SM 42:3;O3

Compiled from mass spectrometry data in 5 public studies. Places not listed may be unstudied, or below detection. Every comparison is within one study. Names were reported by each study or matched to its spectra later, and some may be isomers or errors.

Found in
- aortic valve (Homo sapiens) | 1 study
- MIA PaCa-2 cells (Homo sapiens) | 1 study
- blood (Homo sapiens) | 1 study
- brown adipose tissue (Mus musculus) | 1 study
- kidney (Mus musculus) | 1 study
- liver (Mus musculus) | 1 study

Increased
- tricuspid aortic valve tissue from female patients with fibro-calcific aortic valve disease | fibrotic vs mildly diseased section | 4.7x (n=6)
- tricuspid aortic valve tissue from female patients with fibro-calcific aortic valve disease | calcific vs mildly diseased section | 4.9x (n=6)
- bicuspid aortic valve tissue from male patients with fibro-calcific aortic valve disease | calcific vs mildly diseased section | 2.8x (n=4)